ANTXR2 Anthrax toxin receptor, Sus scrofa [K9J4T3]

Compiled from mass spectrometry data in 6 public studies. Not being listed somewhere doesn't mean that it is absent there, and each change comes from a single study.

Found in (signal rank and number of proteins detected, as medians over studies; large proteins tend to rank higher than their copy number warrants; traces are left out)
  blood plasma [#590 of 1000 (1 study)]
  granulosa cells [#1700 of 4300 (1 study)]
  endometrium [#2400 of 5100 (1 study)]
  lung [#2400 of 4600 (1 study)]
  liver [#3200 of 5600 (1 study)]
  pancreatic ductal organoids [#5000 of 8300 (1 study)]